Protein disulfide-isomerase A6 (PDIA6) in Macaca mulatta [F6T4D4]

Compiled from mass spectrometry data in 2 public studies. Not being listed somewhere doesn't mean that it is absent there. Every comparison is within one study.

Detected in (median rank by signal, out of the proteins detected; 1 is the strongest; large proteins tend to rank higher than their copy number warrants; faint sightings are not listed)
• entorhinal cortex: #720 of 1300 (1 study)
• primary visual cortex: #730 of 1200 (1 study)
• seminal plasma: #900 of 1600 (1 study)